Title: RAB11B (RAB11B, member RAS oncogene family) in Canis lupus [J9JHN1]

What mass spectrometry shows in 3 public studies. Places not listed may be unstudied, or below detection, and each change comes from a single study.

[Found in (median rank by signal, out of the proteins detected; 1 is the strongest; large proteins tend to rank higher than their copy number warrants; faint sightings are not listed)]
endothelial colony-forming cells: rank 340 of 7200 (1 study)

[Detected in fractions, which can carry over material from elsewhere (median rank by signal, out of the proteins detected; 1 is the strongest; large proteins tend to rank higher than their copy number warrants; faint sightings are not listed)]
proximal colon, mucus: rank 590 of 3200 (1 study)
cecum, mucus: rank 670 of 2700 (1 study)
jejunum, mucus: rank 750 of 3500 (1 study)
ileum, mucus: rank 730 of 3100 (1 study)
duodenum, mucus: rank 790 of 3300 (1 study)
distal colon, mucus: rank 960 of 3600 (1 study)

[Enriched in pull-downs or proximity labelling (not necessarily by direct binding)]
streptavidin pull-downs of APEX2 proximity-labelled proteins from MDCK-II cells; Pals1-APEX2-EGFP with H2O2 (0 min) vs no-peroxide control: 30x (n=3)
streptavidin pull-downs of APEX2 proximity-labelled proteins from MDCK-II cells; Pals1-APEX2-EGFP (0 min) vs NES-APEX2 control: 7.5x (n=4)